Protein content of crude P2 synaptosomes from mouse hippocampus (1 to 267 of 2407)

Mouse hippocampi were homogenized and spun at increasing speeds to give the P2 pellet, a crude synaptosome fraction. It holds pinched-off nerve terminals from many kinds of synapse, along with free mitochondria and other membranes. Here it serves as a mixed-synapse reference for synaptosomes of one synapse type sorted from the same homogenate.

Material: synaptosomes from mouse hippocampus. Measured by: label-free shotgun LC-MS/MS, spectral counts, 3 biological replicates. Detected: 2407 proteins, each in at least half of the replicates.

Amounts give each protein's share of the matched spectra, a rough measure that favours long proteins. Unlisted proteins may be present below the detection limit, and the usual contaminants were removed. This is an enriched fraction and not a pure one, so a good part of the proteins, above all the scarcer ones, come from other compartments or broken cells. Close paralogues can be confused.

1. Sptan1 – Spectrin alpha chain, non-erythrocytic 1 — 1.2%
2. Hspd1 – 60 kDa heat shock protein, mitochondrial — 0.97%
3. Atp5f1b – ATP synthase F(1) complex catalytic subunit beta, mitochondrial — 0.69%
4. Sptbn1 – Spectrin beta chain, non-erythrocytic 1 — 0.6%
5. Cltc – Clathrin heavy chain 1 — 0.59%
6. Atp5f1a – ATP synthase F(1) complex subunit alpha, mitochondrial — 0.57%
7. Tubb2a – Tubulin beta-2A chain — 0.51%
8. Actb/Actg1 – Actin, cytoplasmic 1 — 0.47%
9. Aco2 – Aconitate hydratase, mitochondrial — 0.46%
10. Stxbp1 – Syntaxin-binding protein 1 — 0.44%
11. Dnm1 – Dynamin-1 — 0.44%
12. Cs – Citrate synthase, mitochondrial — 0.44%
13. Tomm70 – Mitochondrial import receptor subunit TOM70 — 0.44%
14. Snap25 – Synaptosomal-associated protein 25 — 0.43%
15. Atp1a3 – Sodium/potassium-transporting ATPase subunit alpha-3 — 0.43%
16. Opa1 – Dynamin-like GTPase OPA1, mitochondrial — 0.42%
17. Ppp2r1a – Serine/threonine-protein phosphatase 2A 65 kDa regulatory subunit A alpha isoform — 0.42%
18. Eno1 – Alpha-enolase — 0.42%
19. Nsf – Vesicle-fusing ATPase — 0.42%
20. Ndufs1 – NADH-ubiquinone oxidoreductase 75 kDa subunit, mitochondrial — 0.41%
21. Ywhae – 14-3-3 protein epsilon — 0.39%
22. Lrpprc – Leucine-rich PPR motif-containing protein, mitochondrial — 0.39%
23. Ap2b1 – AP-2 complex subunit beta — 0.37%
24. Tuba1b – Tubulin alpha-1B chain — 0.37%
25. Napb – Beta-soluble NSF attachment protein — 0.37%
26. Immt – MICOS complex subunit Mic60 — 0.37%
27. Ckmt1 – Creatine kinase U-type, mitochondrial — 0.36%
28. Slc25a12 – Electrogenic aspartate/glutamate antiporter SLC25A12, mitochondrial — 0.36%
29. Letm1 – Mitochondrial proton/calcium exchanger protein — 0.35%
30. Slc25a4 – ADP/ATP translocase 1 — 0.35%
31. Gnao1 – Guanine nucleotide-binding protein G(o) subunit alpha — 0.35%
32. Got2 – Aspartate aminotransferase, mitochondrial — 0.34%
33. Pkm – Pyruvate kinase PKM — 0.34%
34. Ckb – Creatine kinase B-type — 0.34%
35. Uqcrc1 – Cytochrome b-c1 complex subunit 1, mitochondrial — 0.33%
36. Gls – Glutaminase kidney isoform, mitochondrial — 0.33%
37. Idh3a – Isocitrate dehydrogenase [NAD] subunit alpha, mitochondrial — 0.33%
38. Gpd2 – Glycerol-3-phosphate dehydrogenase, mitochondrial — 0.33%
39. Glud1 – Glutamate dehydrogenase 1, mitochondrial — 0.33%
40. Basp1 – Brain acid soluble protein 1 — 0.32%
41. Dpysl2 – Dihydropyrimidinase-related protein 2 — 0.31%
42. Ywhaz – 14-3-3 protein zeta/delta — 0.31%
43. Stx1b – Syntaxin-1B — 0.3%
44. Cyc1 – Cytochrome c1, heme protein, mitochondrial — 0.3%
45. Hk1 – Hexokinase-1 — 0.29%
46. Pdhb – Pyruvate dehydrogenase E1 component subunit beta, mitochondrial — 0.29%
47. Actn1 – Alpha-actinin-1 — 0.29%
48. Eno2 – Gamma-enolase — 0.29%
49. Atp6v1a – V-type proton ATPase catalytic subunit A — 0.29%
50. Syn1 – Synapsin-1 — 0.29%
51. Uqcrc2 – Cytochrome b-c1 complex subunit 2, mitochondrial — 0.28%
52. Camk2a – Calcium/calmodulin-dependent protein kinase type II subunit alpha — 0.28%
53. Oxct1 – Succinyl-CoA:3-ketoacid coenzyme A transferase 1, mitochondrial — 0.28%
54. Pygb – Glycogen phosphorylase, brain form — 0.28%
55. Atp5pd – ATP synthase peripheral stalk subunit d, mitochondrial — 0.28%
56. Ap2a1 – AP-2 complex subunit alpha-1 — 0.28%
57. Hspa8 – Heat shock cognate 71 kDa protein — 0.27%
58. Atp5pb – ATP synthase peripheral stalk subunit b, mitochondrial — 0.27%
59. Mdh2 – Malate dehydrogenase, mitochondrial — 0.26%
60. Pdia3 – Protein disulfide-isomerase A3 — 0.26%
61. Ndufs2 – NADH dehydrogenase [ubiquinone] iron-sulfur protein 2, mitochondrial — 0.26%
62. Acat1 – Acetyl-CoA acetyltransferase, mitochondrial — 0.26%
63. Stx1a – Syntaxin-1A — 0.25%
64. Atp6v1e1 – V-type proton ATPase subunit E 1 — 0.25%
65. Ogdh – 2-oxoglutarate dehydrogenase complex component E1 — 0.25%
66. Nt5dc3 – 5'-nucleotidase domain-containing protein 3 — 0.25%
67. Cct2 – T-complex protein 1 subunit beta — 0.25%
68. Syt1 – Synaptotagmin-1 — 0.25%
69. Abat – 4-aminobutyrate aminotransferase, mitochondrial — 0.25%
70. Hadha – Trifunctional enzyme subunit alpha, mitochondrial — 0.25%
71. Gapdh – Glyceraldehyde-3-phosphate dehydrogenase — 0.24%
72. Ncdn – Neurochondrin — 0.23%
73. Aldh5a1 – Succinate-semialdehyde dehydrogenase, mitochondrial — 0.23%
74. Hspa9 – Stress-70 protein, mitochondrial — 0.23%
75. Pgam1 – Phosphoglycerate mutase 1 — 0.23%
76. Atp6v1b2 – V-type proton ATPase subunit B, brain isoform — 0.23%
77. Ctnna2 – Catenin alpha-2 — 0.23%
78. P4hb – Protein disulfide-isomerase — 0.23%
79. Atp5po – ATP synthase peripheral stalk subunit OSCP, mitochondrial — 0.22%
80. Syn2 – Synapsin-2 — 0.22%
81. Gdi1 – Rab GDP dissociation inhibitor alpha — 0.22%
82. Ppp3ca – Protein phosphatase 3 catalytic subunit alpha — 0.21%
83. Map6 – Microtubule-associated protein 6 — 0.21%
84. Atp6v0d1 – V-type proton ATPase subunit d 1 — 0.21%
85. Uba1 – Ubiquitin-like modifier-activating enzyme 1 — 0.21%
86. Canx – Calnexin — 0.21%
87. Atp6v1h – V-type proton ATPase subunit H — 0.21%
88. Idh3g – Isocitrate dehydrogenase [NAD] subunit gamma 1, mitochondrial — 0.21%
89. P62204 – Calmodulin — 0.21%
90. Atp6v1c1 – V-type proton ATPase subunit C 1 — 0.21%
91. Vdac1 – Non-selective voltage-gated ion channel VDAC1 — 0.2%
92. Phb1 – Prohibitin 1 — 0.2%
93. Anxa6 – Annexin A6 — 0.2%
94. Ndufa9 – NADH dehydrogenase [ubiquinone] 1 alpha subcomplex subunit 9, mitochondrial — 0.2%
95. Aldoa – Fructose-bisphosphate aldolase A — 0.2%
96. Gnaq – Guanine nucleotide-binding protein G(q) subunit alpha — 0.2%
97. Dnm1l – Dynamin-1-like protein — 0.2%
98. Atp1a2 – Sodium/potassium-transporting ATPase subunit alpha-2 — 0.2%
99. Ywhah – 14-3-3 protein eta — 0.19%
100. Sh3gl2 – Endophilin-A1 — 0.19%
101. Hspa5 – Endoplasmic reticulum chaperone BiP — 0.19%
102. Pdha1 – Pyruvate dehydrogenase E1 component subunit alpha, somatic form, mitochondrial — 0.19%
103. Glg1 – Golgi apparatus protein 1 — 0.19%
104. Ywhag – 14-3-3 protein gamma — 0.19%
105. Vsnl1 – Visinin-like protein 1 — 0.19%
106. Gpi – Glucose-6-phosphate isomerase — 0.18%
107. Crym – Ketimine reductase mu-crystallin — 0.18%
108. Cntn1 – Contactin-1 — 0.18%
109. Aldoc – Fructose-bisphosphate aldolase C — 0.18%
110. Gap43 – Neuromodulin — 0.18%
111. Napa – Alpha-soluble NSF attachment protein — 0.18%
112. Ndufs3 – NADH dehydrogenase [ubiquinone] iron-sulfur protein 3, mitochondrial — 0.18%
113. Ncam1 – Neural cell adhesion molecule 1 — 0.18%
114. Bsn – Protein bassoon — 0.17%
115. Tufm – Elongation factor Tu, mitochondrial — 0.17%
116. Nckap1 – Nck-associated protein 1 — 0.17%
117. Gnai2 – Guanine nucleotide-binding protein G(i) subunit alpha-2 — 0.17%
118. Slc25a11 – Mitochondrial 2-oxoglutarate/malate carrier protein — 0.17%
119. Syngap1 – Ras/Rap GTPase-activating protein SynGAP — 0.17%
120. Flot2 – Flotillin-2 — 0.17%
121. Rtn4 – Reticulon-4 — 0.17%
122. Vps35 – Vacuolar protein sorting-associated protein 35 — 0.16%
123. Cnp – 2',3'-cyclic-nucleotide 3'-phosphodiesterase — 0.16%
124. Dlat – Dihydrolipoyllysine-residue acetyltransferase component of pyruvate dehydrogenase complex, mitochondrial — 0.16%
125. Camk2b – Calcium/calmodulin-dependent protein kinase type II subunit beta — 0.16%
126. Hsp90ab1 – Heat shock protein HSP 90-beta — 0.16%
127. Bdh1 – D-beta-hydroxybutyrate dehydrogenase, mitochondrial — 0.16%
128. Glul – Glutamine synthetase — 0.16%
129. Ndufv1 – NADH dehydrogenase [ubiquinone] flavoprotein 1, mitochondrial — 0.16%
130. Atp5f1c – ATP synthase F(1) complex subunit gamma, mitochondrial — 0.16%
131. Mapt – Microtubule-associated protein tau — 0.16%
132. Ank2 – Ankyrin-2 — 0.16%
133. Dlst – Dihydrolipoyllysine-residue succinyltransferase component of 2-oxoglutarate dehydrogenase complex, mitochondrial — 0.16%
134. Slc1a2 – Excitatory amino acid transporter 2 — 0.16%
135. Ap2a2 – AP-2 complex subunit alpha-2 — 0.16%
136. Vcp – Transitional endoplasmic reticulum ATPase — 0.16%
137. Ywhab – 14-3-3 protein beta/alpha — 0.15%
138. Sucla2 – Succinate--CoA ligase [ADP-forming] subunit beta, mitochondrial — 0.15%
139. Atp1b1 – Sodium/potassium-transporting ATPase subunit beta-1 — 0.15%
140. Hpca – Neuron-specific calcium-binding protein hippocalcin — 0.15%
141. Uqcrb – Cytochrome b-c1 complex subunit 7 — 0.15%
142. Cfl1 – Cofilin-1 — 0.15%
143. Ckap4 – Cytoskeleton-associated protein 4 — 0.15%
144. Atad3a – ATPase family AAA domain-containing protein 3A — 0.15%
145. Atp2a2 – Sarcoplasmic/endoplasmic reticulum calcium ATPase 2 — 0.15%
146. Tpi1 – Triosephosphate isomerase — 0.15%
147. Fh – Fumarate hydratase, mitochondrial — 0.15%
148. Ywhaq – 14-3-3 protein theta — 0.15%
149. Me3 – NADP-dependent malic enzyme, mitochondrial — 0.15%
150. Septin7 – Septin-7 — 0.15%
151. Rcn2 – Reticulocalbin-2 — 0.14%
152. Mdh1 – Malate dehydrogenase, cytoplasmic — 0.14%
153. Calr – Calreticulin — 0.14%
154. Prdx5 – Peroxiredoxin-5, mitochondrial — 0.14%
155. Sdha – Succinate dehydrogenase [ubiquinone] flavoprotein subunit, mitochondrial — 0.14%
156. Sh3glb2 – Endophilin-B2 — 0.14%
157. Slc25a22 – Mitochondrial glutamate carrier 1 — 0.14%
158. Arf3/Arf1 – ADP-ribosylation factor 3 — 0.14%
159. Gpm6a – Neuronal membrane glycoprotein M6-a — 0.14%
160. Pc – Pyruvate carboxylase, mitochondrial — 0.14%
161. Hsp90b1 – Endoplasmin — 0.14%
162. Pgk1 – Phosphoglycerate kinase 1 — 0.14%
163. Sdhb – Succinate dehydrogenase [ubiquinone] iron-sulfur subunit, mitochondrial — 0.14%
164. Hsp90aa1 – Heat shock protein HSP 90-alpha — 0.14%
165. Ndufv2 – NADH dehydrogenase [ubiquinone] flavoprotein 2, mitochondrial — 0.14%
166. Gstm1 – Glutathione S-transferase Mu 1 — 0.14%
167. Dld – Dihydrolipoyl dehydrogenase, mitochondrial — 0.14%
168. Ndufb7 – NADH dehydrogenase [ubiquinone] 1 beta subcomplex subunit 7 — 0.14%
169. Dpysl3 – Dihydropyrimidinase-related protein 3 — 0.13%
170. Ctnnb1 – Catenin beta-1 — 0.13%
171. Phb2 – Prohibitin-2 — 0.13%
172. Septin5 – Septin-5 — 0.13%
173. Cox4i1 – Cytochrome c oxidase subunit 4 isoform 1, mitochondrial — 0.13%
174. Stip1 – Stress-induced-phosphoprotein 1 — 0.13%
175. Ndufa10 – NADH dehydrogenase [ubiquinone] 1 alpha subcomplex subunit 10, mitochondrial — 0.13%
176. Cyfip2 – Cytoplasmic FMR1-interacting protein 2 — 0.13%
177. Pacsin1 – Protein kinase C and casein kinase substrate in neurons protein 1 — 0.13%
178. Ppp3r1 – Calcineurin subunit B type 1 — 0.13%
179. Kpnb1 – Importin subunit beta-1 — 0.13%
180. Ndufb10 – NADH dehydrogenase [ubiquinone] 1 beta subcomplex subunit 10 — 0.13%
181. Mtco2 – Cytochrome c oxidase subunit 2 — 0.13%
182. Uchl1 – Ubiquitin carboxyl-terminal hydrolase isozyme L1 — 0.13%
183. Vdac2 – Non-selective voltage-gated ion channel VDAC2 — 0.13%
184. Gdap1 – Ganglioside-induced differentiation-associated protein 1 — 0.13%
185. Amph – Amphiphysin — 0.13%
186. Cend1 – Cell cycle exit and neuronal differentiation protein 1 — 0.13%
187. Cand1 – Cullin-associated NEDD8-dissociated protein 1 — 0.13%
188. Tpm3 – Tropomyosin alpha-3 chain — 0.13%
189. Snap91 – Clathrin coat assembly protein AP180 — 0.13%
190. Slc25a5 – ADP/ATP translocase 2 — 0.12%
191. Chchd6 – MICOS complex subunit Mic25 — 0.12%
192. Cycs – Cytochrome c, somatic — 0.12%
193. Tmod2 – Tropomodulin-2 — 0.12%
194. Gdi2 – Rab GDP dissociation inhibitor beta — 0.12%
195. Atp1a1 – Sodium/potassium-transporting ATPase subunit alpha-1 — 0.12%
196. Cox5a – Cytochrome c oxidase subunit 5A, mitochondrial — 0.12%
197. Etfb – Electron transfer flavoprotein subunit beta — 0.12%
198. Vamp2 – Vesicle-associated membrane protein 2 — 0.12%
199. Crmp1 – Dihydropyrimidinase-related protein 1 — 0.12%
200. Lonp1 – Lon protease homolog, mitochondrial — 0.12%
201. Rtn1 – Reticulon-1 — 0.12%
202. Atp2b2 – Plasma membrane calcium-transporting ATPase 2 — 0.12%
203. Map1b – Microtubule-associated protein 1B — 0.11%
204. Sfxn3 – Sideroflexin-3 — 0.11%
205. Myh9 – Myosin-9 — 0.11%
206. Gnai1 – Guanine nucleotide-binding protein G(i) subunit alpha-1 — 0.11%
207. Idh2 – Isocitrate dehydrogenase [NADP], mitochondrial — 0.11%
208. Hpcal4 – Hippocalcin-like protein 4 — 0.11%
209. Hadhb – Trifunctional enzyme subunit beta, mitochondrial — 0.11%
210. Atp6v1d – V-type proton ATPase subunit D — 0.11%
211. Ndufb9 – NADH dehydrogenase [ubiquinone] 1 beta subcomplex subunit 9 — 0.11%
212. Prdx6 – Peroxiredoxin-6 — 0.11%
213. Rab3c – Ras-related protein Rab-3C — 0.11%
214. Ldha – L-lactate dehydrogenase A chain — 0.11%
215. Vcl – Vinculin — 0.11%
216. Camkv – CaM kinase-like vesicle-associated protein — 0.11%
217. Actr3 – Actin-related protein 3 — 0.11%
218. Bin1 – Myc box-dependent-interacting protein 1 — 0.11%
219. Nucb1 – Nucleobindin-1 — 0.11%
220. Nipsnap2 – Protein NipSnap homolog 2 — 0.11%
221. Oat – Ornithine aminotransferase, mitochondrial — 0.11%
222. Ociad1 – OCIA domain-containing protein 1 — 0.11%
223. Tln2 – Talin-2 — 0.11%
224. Mapk1 – Mitogen-activated protein kinase 1 — 0.11%
225. Echs1 – Enoyl-CoA hydratase, mitochondrial — 0.11%
226. Rph3a – Rabphilin-3A — 0.1%
227. Gprin1 – G protein-regulated inducer of neurite outgrowth 1 — 0.1%
228. Palm – Paralemmin-1 — 0.1%
229. Sptb – Spectrin beta chain, erythrocytic — 0.1%
230. Gfap – Glial fibrillary acidic protein — 0.1%
231. Nipsnap1 – Protein NipSnap homolog 1 — 0.1%
232. Cox6c – Cytochrome c oxidase subunit 6C — 0.1%
233. Ldhb – L-lactate dehydrogenase B chain — 0.1%
234. Tubb4b – Tubulin beta-4B chain — 0.1%
235. Ndufb8 – NADH dehydrogenase [ubiquinone] 1 beta subcomplex subunit 8, mitochondrial — 0.1%
236. Add1 – Alpha-adducin — 0.1%
237. Slc1a3 – Excitatory amino acid transporter 1 — 0.1%
238. Cct6a – T-complex protein 1 subunit zeta — 0.1%
239. Cct3 – T-complex protein 1 subunit gamma — 0.1%
240. Rab14 – Ras-related protein Rab-14 — 0.1%
241. Dbn1 – Drebrin — 0.1%
242. Ivd – Isovaleryl-CoA dehydrogenase, mitochondrial — 0.1%
243. Mcu – Calcium uniporter protein, mitochondrial — 0.1%
244. Uqcrfs1 – Cytochrome b-c1 complex subunit Rieske, mitochondrial — 0.1%
245. Ndufa13 – NADH dehydrogenase [ubiquinone] 1 alpha subcomplex subunit 13 — 0.099%
246. Pdhx – Pyruvate dehydrogenase protein X component, mitochondrial — 0.099%
247. Mtch2 – Mitochondrial carrier homolog 2 — 0.099%
248. Ndufa5 – NADH dehydrogenase [ubiquinone] 1 alpha subcomplex subunit 5 — 0.099%
249. Cct8 – T-complex protein 1 subunit theta — 0.098%
250. Slc25a3 – Solute carrier family 25 member 3 — 0.098%
251. Cplx2 – Complexin-2 — 0.098%
252. Eef2 – Elongation factor 2 — 0.098%
253. Timm44 – Mitochondrial import inner membrane translocase subunit TIM44 — 0.098%
254. Mmut – Methylmalonyl-CoA mutase, mitochondrial — 0.098%
255. Cadps – Calcium-dependent secretion activator 1 — 0.097%
256. Sfxn1 – Sideroflexin-1 — 0.097%
257. Pdia6 – Protein disulfide-isomerase A6 — 0.097%
258. Ndufs8 – NADH dehydrogenase [ubiquinone] iron-sulfur protein 8, mitochondrial — 0.096%
259. Myh10 – Myosin-10 — 0.096%
260. Atp6v0a1 – V-type proton ATPase 116 kDa subunit a 1 — 0.096%
261. Prkcg – Protein kinase C gamma type — 0.096%
262. Ak3 – GTP:AMP phosphotransferase AK3, mitochondrial — 0.095%
263. Map1a – Microtubule-associated protein 1A — 0.095%
264. Ppp1ca – Serine/threonine-protein phosphatase PP1-alpha catalytic subunit — 0.095%
265. Rab3a – Ras-related protein Rab-3A — 0.094%
266. Pdk3 – [Pyruvate dehydrogenase (acetyl-transferring)] kinase isozyme 3, mitochondrial — 0.094%
267. Gnb1 – Guanine nucleotide-binding protein G(I)/G(S)/G(T) subunit beta-1 — 0.094%

Mitochondrial proteins are prominent near the top, including ATP synthase subunits, Hspd1, aconitase, citrate synthase and respiratory chain subunits. They sit alongside vesicle release and endocytic machinery such as Stxbp1, Snap25, Nsf, dynamin-1 and clathrin heavy chain. This mix fits a crude fraction that contains nerve terminals, with their own mitochondria, as well as free mitochondria.